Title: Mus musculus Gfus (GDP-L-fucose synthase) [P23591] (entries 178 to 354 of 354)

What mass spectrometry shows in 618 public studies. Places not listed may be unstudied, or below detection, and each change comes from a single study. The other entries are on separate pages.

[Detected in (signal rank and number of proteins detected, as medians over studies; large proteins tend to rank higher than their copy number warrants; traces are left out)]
- dentate gyrus granule cell layer; #1600 of 3700 (1 study)
- bone marrow-derived macrophages (Mus musculus with Mycobacterium avium); #1200 of 2100 (1 study)
- blood myeloid cells; #2100 of 6000 (1 study)
- microglia; #2100 of 6100 (8 studies, middle half 1700 to 2300)
- Th17 cells; #1900 of 4600 (2 studies, 1500 to 2200)
- AML cells; #2100 of 5600 (1 study)
- hippocampal neurons; #2400 of 7300 (2 studies, 1200 to 3500)
- MPC3 cells; #1400 of 2500 (1 study)
- metaphase II oocytes; #1100 of 1600 (1 study)
- thoracic aorta; #2500 of 7900 (1 study)
- RIL-175 cells; #1200 of 1900 (1 study)
- posterior presomitic mesoderm; #2400 of 7400 (1 study)
- muscle satellite cells; #1500 of 2700 (1 study)
- primary hepatocytes; #2000 of 4900 (2 studies, 1200 to 2700)
- peritoneal exudate cells; #1900 of 4700 (1 study)
- cardiac endothelial cells; #1300 of 2100 (1 study)
- brown adipose tissue; #1900 of 4700 (7 studies, 1100 to 2900)
- cortical cultures; #1900 of 4200 (1 study)
- sperm; #1900 of 4200 (3 studies, 1100 to 2000)
- 3T3-L1 adipocytes; #1600 of 3000 (1 study)
- Hoxb8 progenitor cells; #2000 of 4800 (1 study)
- somites; #2500 of 7500 (1 study)
- cardiac outflow tract; #2300 of 6200 (1 study)
- retinal progenitor cells; #2000 of 4700 (1 study)
- anterior presomitic mesoderm; #2500 of 7500 (1 study)
- ovary; #2400 of 6900 (2 studies, 1900 to 2900)
- cortical cultures (Mus musculus with Human alphaherpesvirus 1); #1900 of 4100 (1 study)
- B cells; #2500 of 6800 (2 studies, 1400 to 3500)
- olfactory bulb; #2100 of 5200 (2 studies, 1900 to 2400)
- cerebrospinal fluid; #1300 of 1800 (1 study)
- lens; #1700 of 3100 (2 studies, 1300 to 2100)
- midbrain; #2100 of 5100 (1 study)
- oocytes and preimplantation embryos; #1500 of 2600 (1 study)
- lung fibroblasts; #2500 of 7100 (1 study)
- Hepa 1-6 cells; #2700 of 7800 (1 study)
- right atrium; #2200 of 5500 (2 studies, 1700 to 2800)
- neural progenitor cells; #2100 of 4600 (2 studies, 1300 to 2800)
- astrocytes; #2500 of 6800 (2 studies, 1500 to 3500)
- marginal zone B cells; #2200 of 4900 (1 study)
- splenic marginal zone B cells; #2200 of 4900 (1 study)
- kidney (Mus musculus with Mouse kidney parvovirus); #1400 of 2100 (1 study)
- left atrium; #2200 of 5300 (2 studies, 1700 to 2800)
- ear dermis; #1400 of 2000 (1 study)
- lung tumor-derived cells; #1400 of 2000 (1 study)
- brain; #2400 of 5800 (29 studies, middle half 2100 to 2900)
- neural stem cells; #2000 of 4000 (3 studies, 1900 to 2300)
- skeletal muscle; #1900 of 3800 (9 studies, middle half 1700 to 2200)
- Neuro-2a cells; #1900 of 3500 (3 studies, 940 to 3200)
- cerebellum; #2400 of 5700 (8 studies, middle half 1900 to 2700)
- liver sinusoidal endothelial cells; #2600 of 6500 (1 study)
- mini-oocytes; #2500 of 6000 (1 study)
- spinal cord stem cell cultures; #2300 of 4900 (1 study)
- glomerulus; #2500 of 6100 (3 studies, 760 to 2600)
- head; #2500 of 5800 (1 study)
- dorsal root ganglion; #3100 of 8800 (2 studies, 2800 to 3400)
- bone marrow-derived dendritic cells; #1900 of 3200 (1 study)
- kidney medullary cells; #2100 of 4200 (1 study)
- glomeruli; #3300 of 9700 (1 study)
- primary neurons; #3200 of 9200 (1 study)
- hippocampal CA pyramidal cell layer; #2100 of 3800 (1 study)
- kidney glomerulus; #3200 of 8800 (1 study)
- aorta; #2300 of 4600 (2 studies, 2000 to 2600)
- bone marrow-derived dendritic cells (Mus musculus with Murine coronavirus); #1700 of 2600 (1 study)
- frontal cortex; #2500 of 5400 (2 studies, 2400 to 2600)
- brain endothelial cells; #2500 of 5500 (3 studies, 2300 to 3100)
- gastric epithelial cells; #2300 of 4400 (1 study)
- blood basophils; #2100 of 3700 (1 study)
- fibroblasts; #2800 of 6400 (2 studies, 1600 to 3900)
- cerebral cortex; #2800 of 6500 (10 studies, middle half 2200 to 3800)
- heart; #2400 of 4900 (12 studies, middle half 2000 to 2900)
- LLC cells; #2600 of 5500 (1 study)
- cortical neurons (Mus musculus with West Nile virus); #2500 of 4800 (1 study)
- embryo head; #3000 of 7400 (1 study)
- thalamus; #3300 of 8800 (1 study)
- hypothalamus; #2800 of 6300 (5 studies, 2000 to 2900)
- corpus callosum; #2500 of 5100 (2 studies, 2400 to 2700)
- hippocampus; #2600 of 5200 (25 studies, middle half 1900 to 2900)
- cortico-hippocampal neurons; #2200 of 3800 (1 study)
- mixed forebrain culture; #2100 of 3300 (1 study)
- prefrontal cortex; #2700 of 5600 (4 studies, 2000 to 4100)
- spinal cord neural stem cells; #2700 of 5400 (1 study)
- osteoclasts; #2100 of 3400 (1 study)
- hepatocytes; #3300 of 7600 (3 studies, 640 to 3300)
- striatum; #2800 of 5700 (7 studies, 2000 to 5100)
- cortical neurons; #2900 of 5800 (6 studies, 1900 to 4400)
- gastrocnemius muscle; #2200 of 3400 (3 studies, 1300 to 2200)
- hepatoma cells; #3500 of 8600 (1 study)
- quadriceps muscle; #2500 of 4200 (2 studies, 1900 to 3100)
- fetal liver HSPCs; #2400 of 3800 (1 study)
- muscle; #2300 of 3500 (1 study)
- heart left ventricle; #2800 of 5100 (2 studies, 2700 to 2800)
- forepaw; #2300 of 3500 (1 study)
- lung tumor; #2800 of 5000 (2 studies, 2600 to 3000)
- left ventricle; #2800 of 4900 (4 studies, 1800 to 3400)
- activated splenocytes; #2900 of 5000 (1 study)
- right ventricle; #2900 of 4900 (3 studies, 1900 to 3000)
- diaphragm; #3200 of 6100 (1 study)
- back skin; #2500 of 3600 (1 study)
- kidney tubules; #3400 of 6600 (1 study)
- liver endothelial cells; #2700 of 4100 (1 study)
- forebrain; #3800 of 7600 (1 study)
- cortical GFP-negative cells; #3000 of 4700 (1 study)
- colon epithelium (Mus musculus with Citrobacter rodentium); #4100 of 6300 (1 study)
- mammary xenograft tumor (Homo sapiens with Mus musculus); #5400 of 8300 (1 study)

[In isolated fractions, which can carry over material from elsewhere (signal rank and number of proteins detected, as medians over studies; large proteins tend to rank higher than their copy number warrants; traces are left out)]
- cerebral cortex, cytosol; #660 of 8200 (1 study)
- hippocampus, cytosol; #650 of 7800 (1 study)
- bone marrow, cytoplasm; #710 of 7300 (1 study)
- small intestinal epithelial cells, cytosol; #630 of 4900 (1 study)
- hepatic stellate cells, cytosol; #530 of 3100 (1 study)
- bone marrow-derived macrophages, culture medium; #350 of 1200 (1 study)
- bone marrow neutrophils, neutrophil extracellular traps; #700 of 4600 (1 study)
- embryonic fibroblasts, cytoplasm; #480 of 2000 (1 study)
- pancreatic cancer cells, culture medium; #640 of 2800 (1 study)
- cerebral cortex, synaptosomes; #1200 of 8100 (1 study)
- C2C12 cells, cytoplasm; #1100 of 6900 (1 study)
- cancer-associated fibroblasts, culture medium; #800 of 3400 (1 study)
- mesothelial cells, cytosol; #940 of 4200 (1 study)
- bone marrow neutrophils, neutrophil extracellular traps (Mus musculus with SFTS virus); #970 of 4200 (1 study)
- retina photoreceptor segments, photoreceptor segments; #850 of 3000 (1 study)
- gastrocnemius muscle, soluble fraction; #1000 of 4300 (1 study)
- brain endothelial cells, extracellular vesicles; #1200 of 4900 (1 study)
- hippocampus, synaptosomes; #1600 of 8100 (1 study)
- gonadal white adipocytes, culture medium; #1500 of 6900 (1 study)
- liver, cytoplasm; #1500 of 6600 (1 study)
- stem cells, chromatin; #1200 of 4300 (1 study)
- bone marrow, membranes; #2200 of 8900 (1 study)

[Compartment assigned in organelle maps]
- cytosol; kidney, liver, E14TG2a cells

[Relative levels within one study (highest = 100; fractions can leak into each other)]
- thymus 100, spleen 95, lung 45, kidney 11
- 4-cell embryo 100, 8-cell embryo 93, morula 88, late 2-cell embryo 86, down to blastocyst 43
- cultured microglia 100, BV-2 cells 67, microglia 24
- liver 100, kidney 63, brain 41
- large intestine 100, skeletal muscle 62, small intestine 54, bone marrow 51, down to kidney 27
- fractions of neural stem cells: cytosol 100, whole 45, nucleus 6
- fractions of 4T1 cells: large extracellular vesicles 100, small extracellular vesicles 88, 2800 g pellet 47, blebbisomes 45, down to motile vesicles 40

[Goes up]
- day 3 vs day 0 of reprogramming, CYLD-deficient [mouse embryonic fibroblasts and early iPSC colonies during reprogramming with Yamanaka factors]: 1.6-fold (n=3)
- heterozygous Chchd10 mutant knock-in vs wild type [heart tissue of mice]: 1.3-fold (n=4)
- CMTR1 conditional knockout (Emx1-Cre) vs wild type [hippocampus of 10-week-old male mice]: 1.4-fold (n=4)
- day 4 neutrophils vs day 0 progenitors, control cells [neutrophils differentiated from mouse Hoxb8 cells for 4 days vs mouse Hoxb8 cell-derived progenitors, before differentiation]: 1.5-fold (n=3)
- differentiated enterocyte-like state (Wnt inhibition with IWP-2) vs crypt-like state (Wnt stimulation with CHIR99021) [mini-gut organoids grown from mouse Lgr5+ intestinal stem cells in Matrigel]: 1.6-fold (n=3)
- differentiated (Wnt inhibition, IWP-2) vs crypt-like (Wnt stimulation, CHIR99021) [mini-gut organoids grown in Matrigel from mouse Lgr5+ intestinal stem cells]: 1.6-fold (n=3)
- lean-mouse adipocyte EVs (ultracentrifugation) vs vehicle [SILAC heavy-labelled mouse MIN6 insulinoma cells]: 1.7-fold (n=4)
- 4F mini-oocytes (day 21) vs in vivo fully grown oocytes [oocyte-like cells (mini-oocytes) induced in culture from mouse embryonic stem cells vs fully grown oocytes collected from ovaries of mice]: 2-fold (n=3)
- monocytic MDSC vs TAM [purified monocytic myeloid-derived suppressor cells differentiated ex vivo from bone marrow of C57BL/6 mice vs ex vivo differentiated bone marrow-derived myeloid cells of C57BL/6 mice cultured in B16F0-MCSF conditioned medium]: 2.7-fold (n=3)
- valinomycin vs vehicle [mouse NIH-3T3 fibroblasts]: 2.4-fold (n=3)
- postnatal day 15 vs day 10 [oocytes isolated from mouse ovaries]: 1.7-fold (n=6)
- beta-cell Vps41 knockout vs floxed control [pancreatic islets of female mice]: 1.7-fold (n=3)

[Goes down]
- anti-CD40 + IL-4 (40 h) vs naive [B cells purified from lymph nodes of adult C57BL/6 mice]: 1.5-fold (n=3)
- blastocyst vs full-grown oocyte [blastocysts from C57BL/6J female x PWK/PhJ male mice, cultured in vitro from 8-cell embryos vs full-grown oocytes of C57BL/6J female mice]: 4.5-fold (n=2)
- CD3/CD28 activation for 48 h vs non-stimulated, empty vector [primary CD4+ T cells from mice transduced with an empty vector]: 1.5-fold (n=4)
- wild-type C. rodentium-attached cells (6 dpi) vs uninfected [EpCAM+ colonic epithelial cells sorted from distal colon of C57BL/6 mice]: 1.7-fold (n=3)
- CRM12 C. rodentium-attached cells (6 dpi) vs uninfected [EpCAM+ colonic epithelial cells sorted from distal colon of C57BL/6 mice]: 2.1-fold (n=3)
- CYLD-deficient vs wild-type, day 3 of reprogramming [mouse embryonic fibroblasts and early iPSC colonies during reprogramming with Yamanaka factors]: 2.1-fold (n=3)
- CYLD-deficient vs wild-type, day 4 of reprogramming [mouse embryonic fibroblasts and early iPSC colonies during reprogramming with Yamanaka factors]: 2.6-fold (n=3)
- high-fat diet-induced obesity vs chow-fed control [inguinal white adipose tissue of adult male C57BL/6J mice]: 2.2-fold (n=5)
- wild-type Citrobacter rodentium infection vs uninfected [intestinal epithelial cells isolated from the colon of mice]: 1.4-fold (n=2)
- Bothrops jararaca venom (3 h) vs saline [lung of mice]: 1.5-fold (n=6)
- LPS vs untreated, in ROSA control knockout cells [RAW264.7-Dox-Cas9 mouse macrophage cells with Cas9 induced by doxycycline]: 1.8-fold (n=3)
- activated (CD11a-positive) vs control (CD11a-negative) CD4+ T cells, in wild-type mice [flow-sorted splenic CD4+ T cells from Plasmodium chabaudi-infected mice at day 6 of infection]: 2.1-fold (n=3)
- human aromatase overexpression (AROM+) vs wild type [testis of 11-month-old male mice]: 1.8-fold (n=3)
- NHWD870 (4 mg/kg, 3 weeks) vs untreated [testis of six-week-old male C57 mice]: 1.3-fold (n=3)

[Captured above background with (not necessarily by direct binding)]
- TMEM192-3xHA anti-HA LysoIP vs untagged background, cells without human APOE [anti-HA lysosome immunoprecipitates from mouse Neuro-2a neuroblastoma cells]: 680-fold (n=3)
- TMEM192-3xHA anti-HA LysoIP vs untagged background, cells expressing human APOE4 [anti-HA lysosome immunoprecipitates from mouse Neuro-2a neuroblastoma cells]: 770-fold (n=3)

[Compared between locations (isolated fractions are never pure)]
- MoVes vs small EVs [extracellular vesicles from mouse 4T1 breast cancer cells]: 1.9-fold lower (n=3)
- MoVes vs large EVs [extracellular vesicles from mouse 4T1 breast cancer cells]: 2.6-fold lower (n=3)
- brain capillary fraction vs whole brain lysate [Mus musculus]: 3.5-fold lower (n=4)
- secretory progenitors and deep crypt secretory cells vs stem cells [Mus musculus]: 1.9-fold higher (n=3)
- kidney vs brain [Mus musculus]: 1.5-fold higher (n=2)
- liver vs brain [Mus musculus]: 2.4-fold higher (n=2)
- lung vs kidney [Mus musculus]: 3.5-fold higher (n=3)
- lung vs liver, ZT7 [Mus musculus nuclear extract]: 2.4-fold higher (n=3)
- lung vs liver, ZT10 [Mus musculus nuclear extract]: 2.3-fold lower (n=3)
- nucleus vs whole cell input [mouse neural stem cells]: 7.8-fold lower (n=4)
- nucleus vs cytosol [mouse neural stem cells]: 17-fold lower (n=4)
- sorted mast cells vs total peritoneal exudate cells [Mus musculus]: 1.6-fold higher (n=6)
- epithelial cell-enriched fraction vs whole jejunum tissue [Mus musculus]: 1.8-fold lower (n=9)
- TIS vs parental cell lysate [Mus musculus T-cell blasts]: 1.8-fold lower (n=3)
- exosomes vs parental cell lysate [Mus musculus T-cell blasts]: 8.7-fold lower (n=3)